Title: POU4F1 (POU domain, class 4, transcription factor 1), Homo sapiens [Q01851]

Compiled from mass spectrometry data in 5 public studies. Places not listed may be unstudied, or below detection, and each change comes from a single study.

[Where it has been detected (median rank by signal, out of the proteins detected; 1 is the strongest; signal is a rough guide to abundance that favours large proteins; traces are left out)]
- iPSC-derived neurons: rank 4100 of 6200 (2 studies, 2500 to 5700)

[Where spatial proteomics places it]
- nucleus: iNeurons

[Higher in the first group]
- day 3 of neuronal differentiation vs undifferentiated iPSCs [human KOLF2.1J iPSCs differentiated into neurons in culture]: 2500× (n=5)
- day 7 of neuronal differentiation vs undifferentiated iPSCs [human KOLF2.1J iPSCs differentiated into neurons in culture]: 23000× (n=5)
- day 10 of neuronal differentiation vs undifferentiated iPSCs [human KOLF2.1J iPSCs differentiated into neurons in culture]: 23000× (n=5)
- day 14 of neuronal differentiation vs undifferentiated iPSCs [human KOLF2.1J iPSCs differentiated into neurons in culture]: 24000× (n=5); this study has 2 more such comparisons
- day 15 of differentiation vs day 0, wild type [human LUHMES cells differentiated towards neurons in culture]: 3.5× (n=3)

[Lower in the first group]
- H1N1 (MOI 5, 48 h) vs mock infection [human iPSC-derived (KOLF2.1J) neurons differentiated for 21 days]: 1.6× (n=3)
- HSV-1 (MOI 1, 5 days) vs mock infection [human iPSC-derived (KOLF2.1J) neurons differentiated for 21 days]: quantified only in mock 5 d (n=3)